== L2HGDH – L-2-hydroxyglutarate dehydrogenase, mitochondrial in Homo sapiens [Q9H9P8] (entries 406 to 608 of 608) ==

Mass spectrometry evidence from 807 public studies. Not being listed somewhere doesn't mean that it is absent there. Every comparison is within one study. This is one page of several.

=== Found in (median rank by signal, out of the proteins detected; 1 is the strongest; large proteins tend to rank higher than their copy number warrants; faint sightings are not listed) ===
• THP-1 macrophages; #3500 of 5500 (4 studies, 2000 to 3800)
• embryoid bodies; #4000 of 7200 (1 study)
• LGG275 astrocytoma cells; #3400 of 5300 (1 study)
• Capan-2 cells; #3300 of 4900 (1 study)
• cultured breast cell line; #3900 of 6900 (1 study)
• Hs 578T cells; #3600 of 5800 (1 study)
• SET-2 cells; #3600 of 5900 (1 study)
• MFM223 and MDA-MB-231 cells; #3900 of 6900 (1 study)
• RS4;11 cells; #3600 of 5800 (1 study)
• EGI-1 cells; #3600 of 5800 (1 study)
• OCI-AML2 cells; #3700 of 6100 (1 study)
• HFFF-TERT fibroblasts (Homo sapiens with Human betaherpesvirus 5); #3800 of 6200 (1 study)
• MEL202 R625G-DEG cells; #4300 of 7900 (1 study)
• neurons; #3600 of 5800 (1 study)
• kidney tubular epithelial cells; #4600 of 9200 (1 study)
• low-grade serous ovarian carcinoma cell lines; #3600 of 5500 (1 study)
• HUVEC; #4300 of 7900 (2 studies, 4100 to 4500)
• double-positive cells; #3700 of 5800 (1 study)
• MAST109 cells; #4500 of 8700 (1 study)
• CaOV3 cells; #3500 of 5000 (1 study)
• SUM159PT cells; #3900 of 6400 (2 studies, 3300 to 4500)
• Mono-Mac-6 cells; #3800 of 6000 (1 study)
• IMR-90 cells; #4200 of 7500 (1 study)
• KBM-7 cells; #4200 of 7500 (1 study)
• HFFF2 cells (Homo sapiens with Human betaherpesvirus 5); #4000 of 6800 (1 study)
• OCI-Ly1 cells; #4400 of 7900 (1 study)
• telencephalic organoids; #3800 of 5900 (1 study)
• SD-1 cells; #3700 of 5700 (1 study)
• THP-1 cells; #3900 of 6200 (5 studies, 3300 to 4100)
• PL-21 cells; #3800 of 5700 (1 study)
• glioma stem cells; #4600 of 8500 (2 studies, 4000 to 5200)
• DKFZ-BT66 cells; #3800 of 5700 (1 study)
• breast; #4100 of 6600 (2 studies, 3800 to 4300)
• monocyte-derived macrophages; #3900 of 5900 (3 studies, 2700 to 4000)
• memory T cells; #3800 of 5500 (1 study)
• iPSC-derived astrocytes (Homo sapiens with JC polyomavirus); #4400 of 7600 (1 study)
• pancreatic tumor; #4600 of 8200 (2 studies, 4400 to 4800)
• bone marrow mesenchymal stem cells; #4300 of 7100 (1 study)
• HEK293 Flp-In cells; #4700 of 8400 (1 study)
• MelJuSo cells; #4200 of 6700 (1 study)
• MM6 cells; #4000 of 5900 (1 study)
• placenta barrier model; #4400 of 7000 (1 study)
• HCCLM3 cells; #4000 of 5800 (1 study)
• osteoblasts; #4400 of 7100 (1 study)
• LPS141 cells; #4300 of 6600 (1 study)
• SIG-M5 cells; #4100 of 5800 (1 study)
• OCI-AML3 cells; #4200 of 6000 (1 study)
• synovial membrane; #4500 of 7000 (1 study)
• MM.1S cells; #4400 of 6400 (4 studies, 3700 to 4800)
• fibroblasts (Homo sapiens with Human betaherpesvirus 5); #4500 of 6900 (1 study)
• WM239A cells; #4800 of 7200 (1 study)
• valve interstitial cells; #5000 of 7600 (1 study)
• mesenchymal stem cells; #4700 of 6800 (1 study)
• SEM cells; #5200 of 8100 (1 study)
• hTERT RPE-1 cells; #5200 of 7800 (2 studies, 5000 to 5400)
• urothelial cells (Homo sapiens with BK polyomavirus); #5100 of 7500 (1 study)
• urothelial cells; #5200 of 7500 (1 study)
• endothelial colony forming cells; #5500 of 8300 (1 study)
• MD55A3 cells; #5300 of 7700 (1 study)
• renal proximal tubular epithelial cells (Homo sapiens with BK polyomavirus); #5200 of 7500 (1 study)
• ARPE-19 cells; #5600 of 8300 (1 study)
• kidney endothelial cells; #5800 of 8500 (1 study)
• aortic endothelial cells; #5900 of 8600 (1 study)
• liver endothelial cells; #5800 of 8400 (1 study)
• cardiac endothelial cells; #5900 of 8400 (1 study)
• lentoid bodies; #6100 of 8700 (1 study)

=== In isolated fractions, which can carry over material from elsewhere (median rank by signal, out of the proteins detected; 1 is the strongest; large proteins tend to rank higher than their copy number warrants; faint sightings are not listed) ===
• U2OS cells, mitochondrial membranes; #290 of 3600 (1 study)
• K562 cells, mitochondria; #310 of 3100 (1 study)
• U2OS cells, mitochondria-enriched membranes; #500 of 3900 (1 study)
• SH-SY5Y cells, mitochondria; #460 of 3000 (1 study)
• U2OS cells, mitochondria; #400 of 2100 (1 study)
• skeletal muscle, mitochondria-enriched fraction; #310 of 1100 (1 study)
• P493-6 cells, membranes; #630 of 2700 (1 study)
• HEK293T cells, mitochondria; #670 of 2800 (3 studies, 610 to 750)
• K562 cells, lysosomal insoluble fraction; #770 of 3600 (1 study)
• HCT116 cells, nucleus; #890 of 4700 (1 study)
• induced pluripotent stem cells, mitochondria-enriched membranes; #810 of 3300 (1 study)
• HEK293 cells, mitochondria; #1200 of 5600 (4 studies, 190 to 1900)
• metastatic melanoma tissue, extracellular vesicles; #1300 of 6000 (1 study)
• PC-3 cells, membranes; #1300 of 4600 (1 study)

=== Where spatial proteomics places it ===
• mitochondrion; U2OS cells, NCI-H1975 cells, NCI-H2009 cells, Flp-In 293 cells, MRC-5 cells, fibroblasts, HFFF2 cells, liver, HEK293 cells, SGBS adipocytes, THP-1 cells, iPSC-CMs, CFBE41o- cells, A549 cells

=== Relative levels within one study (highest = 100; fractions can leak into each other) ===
• bone cancer cell lines 100, upper aerodigestive tract cancer cell lines 81, endometrium cancer cell lines 78, esophagus cancer cell lines 76, down to kidney cancer cell lines 29
• LCC2 cells 100, MCF7 cells 89, HCC70 cells 77, HCC1954 cells 59, down to HCC1569 cells 35
• HCC2157 cells 100, MDA-MB-453 cells 85, SUM185PE cells 84, HCC1937 cells 65, down to MDA-MB-231 cells 41
• hepatocytes 100, Kupffer cells 10, hepatic stellate cells 1, liver sinusoidal endothelial cells 1
• induced pluripotent stem cells 100, embryoid bodies 80, foreskin fibroblasts 37
• embryoid bodies 100, embryonic stem cells 90, foreskin fibroblasts 52
• embryoid bodies 100, embryonic stem cells 95, foreskin fibroblasts 56
• KOPN-8 cells cell surface 100, EBV B lymphoblastoid cells cell surface 72, BEL-1 cells cell surface 69, RS4;11 cells cell surface 56, down to SEM cells cell surface 20
• HL-60 cells 100, HEL92.1.7 cells 85, KG-1a cells 83, ME-1 cells 68, down to SKM-1 cells 15
• SK-MEL-1 cells 100, A375 cells 96, G-361 cells 76, SH-4 cells 72, down to RPMI-7951 cells 38
• KYSE-270 cells 100, SU.86.86 cells 57, COR-L24 cells 41, TT cells 41
• induced pluripotent stem cells 100, HUVEC 14, iPSC-derived endothelial cells 10
• U2OS cells 100, HEK293T cells 53, HCT116 cells 51, RPE1 cells 24
• HuH-1 cells 100, Huh7 cells 52, PLC/PRF/5 cells 51, HuH-6 cells 49, down to HLF cells 20
• MCF7 cells 100, NCI-H2030 cells 94, Jurkat cells 53, SK-MEL-2 cells 46, down to LPS141 cells 20
• Panc 10.05 cells 100, MIA PaCa-2 cells 50, HPAC cells 28, PANC-1 cells 18, down to SW1990 cells 17
• HuH-1 cells 100, Huh7 cells 52, PLC/PRF/5 cells 50, Huh-6 cells 49, down to HLF cells 20
• fractions of neural stem cells: cytosol 100, whole 85, nucleus 26
• fractions of HEK293T cells: whole 100, REEP5-positive ER membrane vesicles 54, microsomes 47
• fractions of MDA-MB-231 cells: motile vesicles 100, large extracellular vesicles 56, blebbisomes 37, small extracellular vesicles 7

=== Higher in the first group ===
• primary B cells isolated from human peripheral blood and cultured; EBV infection (4 days) vs uninfected: 1.4× (n=3)
• primary B cells isolated from human peripheral blood and cultured; EBV infection (7 days) vs uninfected: 1.7× (n=3)
• primary B cells isolated from human peripheral blood and cultured; EBV infection (14 days) vs uninfected: 1.9× (n=3)
• adipocytes differentiated in culture from stromal vascular fraction cells of human subcutaneous adipose tissue; rosiglitazone vs solvent control: 11× (n=7)
• laser-microdissected epithelial cells from human fallopian tube lesions and high-grade serous carcinoma; STIL vs FOXJ1-negative epithelium: 1.6× (n=8)
• laser-microdissected epithelial cells from human fallopian tube lesions and high-grade serous carcinoma; p53 signature vs FOXJ1-negative epithelium: 1.7× (n=5)
• patient-derived GNS166 glioma stem cells cultured as adherent neural stem cell cultures; 5 µM FRB44 vs untreated: 1.5× (n=4)
• patient-derived GNS166 glioma stem cells cultured as adherent neural stem cell cultures; 5 µM FRB56 vs untreated: 1.6× (n=4)
• human HEK293 wild-type cells; hypoxia (1% O2, 1 week) vs normoxia (21% O2): 1.9× (n=3)
• human HL-60 acute myeloid leukemia cells; venetoclax-azacitidine resistant subline vs parental: 1.8× (n=4)
• human HMC3 microglial cells; narciclasine (24 h) vs DMSO: 2× (n=3)
• human HMC3 microglial cells; Torin2 (24 h) vs DMSO: 2.1× (n=3)
• human HT29 colorectal cancer cells; PHD2 and GSTP1 double knockout vs control: 1.6× (n=3)
• induced hepatocytes differentiated from human iPSCs in culture vs human induced pluripotent stem cells; induced hepatocytes vs iPSCs, both control: 2.2× (n=5)
• day-12 induced neurons derived from human H9 embryonic stem cells; ATG12 knockout vs wild type: 1.7× (n=3)
• human iPSC-derived NGN2-induced glial-free excitatory neurons (igNeurons) differentiated from iPSCs; day 40 neurons vs undifferentiated iPSCs: 1.7× (n=3)
• human induced pluripotent stem cells 201B7 vs human dermal fibroblasts HDF1388 in culture; iPSC 201B7 vs parental dermal fibroblasts: 4.4× (n=3)
• human iPSC-derived cardiomyocytes; day 60 vs day 5 of maturation, wild type: 2.8× (n=3)
• human iPSC-derived cardiomyocytes; day 60 vs day 5 of maturation, cTnC D65A mutant: 2.2× (n=3)
• human Ff-I01 iPSCs differentiated into hepatocyte-like cells in 2D culture; day 13 of differentiation vs day 0 iPSCs: 1.7× (n=3)
• human Ff-I01 iPSCs differentiated into hepatocyte-like cells in 2D culture; day 17 of differentiation vs day 0 iPSCs: 2.5× (n=2)
• human K029A melanoma cells; chronic BRAF-inhibitor resistant vs parental, both DMSO-treated: 1.4× (n=3)
• human K562 cells with SNORD127 gene inactivated; PMA vs untreated, in SNORD127-inactivated cells: 1.9× (n=3)
• fresh-frozen tumour tissue from patients with liver or bile duct cancers; hepatocellular carcinoma vs intrahepatic cholangiocarcinoma on normal liver: 3× (n=6)
• formalin-fixed paraffin-embedded liver tissue from patients with hepatocellular carcinoma; lymphocyte-rich hepatocellular carcinoma vs adjacent normal tissue: 1.9× (n=13)
• human MM.1S multiple myeloma cells; E14 (1 µM, 18 h) vs DMSO: 1.5× (n=4)
• primary human myotubes differentiated in culture from skeletal muscle myoblasts in serum-free medium; IGF1 supplementation vs none, day 10 of differentiation: 5.2× (n=4)
• primary human myotubes differentiated in culture from skeletal muscle myoblasts in serum-free medium; day 10 vs day 1 of differentiation, with IGF1: 5.7× (n=4)
• human OMM2.5 uveal melanoma cells expressing Cas9 with a doxycycline-inducible CDS2 sgRNA; doxycycline-induced CDS2 knockout vs DMSO vehicle: 1.3× (n=3)
• human PANC-1 pancreatic cancer cells; RMC-7977 (168 h) vs DMSO: 1.7× (n=3)
• pancreatic cells differentiated in vitro from human embryonic stem cell line HUES8; day 59 duct-like organoids vs day 13 pancreatic progenitors: 1.5× (n=3)
• human PaTu-8902 pancreatic cancer cells; 500 nM brequinar (7 days) vs DMSO: 1.4× (n=3)
• human PaTu-8902 pancreatic cancer cells; 5 uM brequinar (7 days) vs DMSO: 1.4× (n=3)
• human PC-3 prostate cancer cells; long-term zinc treatment vs untreated: 1.9× (n=3)
• human ReNcell neural stem cells differentiated into neurons; day 18 vs day 0 of neuronal induction, 2D culture: 1.5× (n=2)
• human ReNcell neural stem cells differentiated into neurons; day 8 vs day 0 of neuronal induction, 3D culture: 1.7× (n=2)
• human ReNcell neural stem cells differentiated into neurons; day 18 vs day 0 of neuronal induction, 3D culture: 1.9× (n=2)
• in vitro differentiated human SGBS adipocytes; rosiglitazone vs DMSO (8 days): 2.3× (n=3)
• in vitro differentiated human SGBS adipocytes; 10 µM TBBPS vs DMSO (8 days): 1.7× (n=4)
• in vitro differentiated human SGBS adipocytes; 10 µM TCBPS vs DMSO (8 days): 1.6× (n=4)
• human SH-SY5Y neuroblastoma cells; retinoic acid in 10% FBS for 6 days vs undifferentiated: 1.7× (n=3)
• human SH-SY5Y neuroblastoma cells; differentiation for 10 days vs undifferentiated, wild type: 1.9× (n=3)
• human SUM159 breast cancer cells; MZ1-resistant vs parental: 3.6× (n=4)
• human SW620 colorectal cancer cells; oxaliplatin vs untreated, both with OGT knockdown: 4× (n=3)
• human SW620 colorectal adenocarcinoma cells vs human SW480 colorectal adenocarcinoma cells; SW620 vs SW480 cells: 1.4× (n=3)
• PMA-differentiated human THP-1 macrophages; MVA infection (12 h) vs mock-infected (12 h): 1.6× (n=2)
• PMA-differentiated human THP-1 macrophages; MVA infection with cytosine arabinoside (12 h) vs mock-infected (12 h): 1.6× (n=2)
• human U937 promonocytic cells; DON plus prostratin vs untreated: 1.3× (n=3)

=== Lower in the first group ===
• human 22Rv1 prostate cancer cells; PeS-9 (4 µM, 48 h) vs DMSO vehicle: 1.8× (n=3)
• human A375 melanoma cells; auranofin vs untreated control: 3× (n=3)
• engineered cardiac microtissues from human embryonic stem cell-derived cardiomyocytes and fibroblasts; hESC-macrophage engraftment vs no macrophages, day 3: 1.9× (n=7)
• human cerebral organoids derived from stem cells; day 25 vs day 0 of differentiation: 1.4× (n=4)
• human cerebral organoids derived from stem cells; day 43 vs day 0 of differentiation: 1.6× (n=4)
• human cerebral organoids derived from stem cells; day 70 vs day 0 of differentiation: 1.6× (n=4)
• human cerebral organoids derived from stem cells; day 120 vs day 0 of differentiation: 1.4× (n=4)
• colorectal carcinoma tissue vs colorectal adenoma tissue; colorectal cancer vs adenoma: 2.4× (n=30)
• human HT-29 colorectal adenocarcinoma cells; 25 µM mitragynine (24 h) vs DMSO vehicle: 1.5× (n=5)
• proliferative early-passage human IMR90 lung fibroblasts; hydrogen peroxide (2 h, lysed 24 h later) vs untreated: 1.6× (n=3)
• H9 human embryonic stem cells differentiating into induced neurons by NGN2 induction; day 10 vs day 0 of neuronal differentiation: 1.4× (n=2)
• H9 human embryonic stem cells differentiating into induced neurons by NGN2 induction; day 12 vs day 0 of neuronal differentiation: 1.5× (n=2)
• human iPSC-derived endothelial cells vs human induced pluripotent stem cells; iPSC-derived endothelial cells (day 21) vs undifferentiated iPSCs: 8.2× (n=3)
• human induced pluripotent stem cells differentiated into keratinocytes in culture; passage 0 vs day 17 of differentiation: 1.6× (n=5)
• human KOLF2.1J iPSCs differentiated into neurons in culture; day 7 of neuronal differentiation vs undifferentiated iPSCs: 1.5× (n=5)
• human KOLF2.1J iPSCs differentiated into neurons in culture; day 10 of neuronal differentiation vs undifferentiated iPSCs: 1.6× (n=5)
• human NGN3-inducible iPSC-derived neurons (NGN3m line) differentiated in culture; day 3 vs day 0 of doxycycline-induced NGN3 differentiation: 1.8× (n=3)
• lysosomes isolated by Lyso-IP from human K562 CRISPRi cells (total lysosomal extract); MYLIP knockdown vs non-targeting control: 1.3× (n=3)
• human K562 chronic myeloid leukemia cells and their imatinib-resistant derivative ImR; imatinib-resistant ImR vs parental K562, both drug-free: 1.3× (n=4)
• liver tissue from patients with hepatocellular carcinoma; hepatocellular carcinoma tumor vs adjacent non-tumor tissue: 2.1× (n=124)
• liver tissue of hepatocellular carcinoma patients; hepatocellular carcinoma tumor vs matched adjacent non-tumor tissue: 2.4× (n=8)
• membrane proteins from human lung adenocarcinoma cell lines; CL1-5 cell line vs CL1-0 cell line: 1.8× (n=3)
• human MCF10A cells; TGF-β1 (10 days) vs untreated: 1.8× (n=2)
• human MDA-MB-231 triple-negative breast cancer cells; cisplatin-resistant vs cisplatin-sensitive: 2× (n=3)
• human MDA-MB-231 triple-negative breast cancer cells; TR-57 (150 nM, 48 h) vs DMSO vehicle: 3.6× (n=11)
• formalin-fixed paraffin-embedded pancreas tissue from people; pancreatic ductal adenocarcinoma vs normal: 1.7× (n=9)
• in vitro differentiated human SGBS adipocytes; 10 µM TBBPA vs DMSO (8 days): 1.5× (n=4)
• human SH-SY5Y neuroblastoma cells; retinoic acid (7 days) vs vehicle: 5.1× (n=3)
• human U-2 OS osteosarcoma cells; 32 °C vs 37 °C in non-silencing control cells: 1.6× (n=4)
• human U-2 OS osteosarcoma cells; 32 °C vs 37 °C in CPSF6 knockdown cells: 1.5× (n=4)

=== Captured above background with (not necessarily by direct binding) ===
• streptavidin pull-downs from sucrose-gradient fractions of human cells expressing MyrPalm-BirA* vs streptavidin pull-downs from sucrose-gradient fractions of human cells expressing BirA*; MyrPalm-BirA* with biotin vs non-targeted BirA*: quantified only in MyrPalm plus biotin (n=2)
• streptavidin pull-downs of biotinylated proteins from human HCT116 cells; BioID2-CLUH vs GFP-BioID2: quantified only in BioID2-CLUH (n=3)
• streptavidin pull-downs of biotin-labelled proteins from human HEK293 cells expressing mitochondrial matrix-targeted APEX2; MTS-APEX2 labelling pull-down vs negative control: 9.2× (n=3)
• anti-HA pull-downs from human HEK293 cells; CPOX-HA pull-down vs mock: quantified only in CPOX-HA (n=4)
• antibody-guided proximity-labeling pull-downs from human HEK293T cells; anti-SSBP1 antibody vs control IgG: 4.9× (n=3)
• StcE E447D mucin pull-downs from human SK-BR-3 breast cancer cell lysate vs human SK-BR-3 breast cancer cell lysate; StcE E447D pull-down vs unenriched lysate: 24× (n=3)
• anti-GFP pull-downs from human U2OS cells; GFP-VPS4a pull-down vs GFP control pull-down: quantified only in VPS4a bait (n=3)

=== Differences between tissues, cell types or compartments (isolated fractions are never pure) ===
• extracellular vesicles isolated by density gradient from postmortem brain tissue of individuals with Alzheimer's disease; density fraction 7 (mitochondria-enriched EVs) vs fraction 4 (endo-lysosomal-enriched EVs): 2.5× higher (n=8)
• extracellular vesicles isolated by density gradient from postmortem brain tissue of individuals with Alzheimer's disease; density fraction 8 vs fraction 1: 4.4× higher (n=5)
• Homo sapiens; cancer-associated fibroblasts vs cancer cell lines: 4.6× lower (n=3)
• Homo sapiens CD4+ T cells; membrane/organelle fraction vs cytosol, resting cells: 4.4× higher (n=3)
• Homo sapiens; fibroblasts vs iPSCs: 2.7× lower (n=3)
• Homo sapiens; foreskin fibroblasts vs H9 embryonic stem cells: 1.7× lower (n=3)
• Homo sapiens; foreskin fibroblasts vs HS980 embryonic stem cells: 1.7× lower (n=3)
• human HEK293T cells expressing cleavable epitope-tagged REEP5; microsomes vs cell lysate: 2.3× lower (n=3)
• Homo sapiens; hepatic stellate cells vs hepatocytes: 79× lower (n=3)
• Homo sapiens; HT-29 cells vs iPSCs: 1.4× lower (n=3)
• Homo sapiens; HUVECs vs iPSCs: 7.5× lower (n=3)
• Homo sapiens; liver sinusoidal endothelial cells vs hepatocytes: 160× lower (n=3)
• Homo sapiens; MCF-7 vs HEK293 cells: 4× higher (n=3)
• extracellular vesicles from human MDA-MB-231 breast cancer cells; MoVes vs small EVs: 15× higher (n=3)
• human neural stem cells; nucleus vs whole cell input: 3.4× lower (n=4)
• human neural stem cells; nucleus vs cytosol: 3.9× lower (n=4)

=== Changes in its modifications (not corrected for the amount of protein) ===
• K383 acetylation (Q9H9P8): human HAP1 cells; HDAC3 knockout with catalytically inactive HDAC3 vs wild type: 1.4× lower (n=3)